Title: LLGL scribble cell polarity complex component 2 (llgl2), Danio rerio

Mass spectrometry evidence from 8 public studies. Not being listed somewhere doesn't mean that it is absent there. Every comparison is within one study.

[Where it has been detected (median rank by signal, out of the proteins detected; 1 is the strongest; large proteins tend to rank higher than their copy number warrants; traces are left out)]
• PAC2 cells | #1400 of 6400 (1 study)
• liver | #1600 of 5200 (1 study)
• gastrointestinal tract | #940 of 1700 (1 study)
• sperm | #2100 of 4700 (1 study)
• embryo | #2800 of 7700 (1 study)
• larva | #2600 of 6000 (1 study)
• ventricle | #2700 of 5000 (1 study)
• atrium | #3000 of 5300 (1 study)
• larval trunk | #3600 of 5700 (1 study)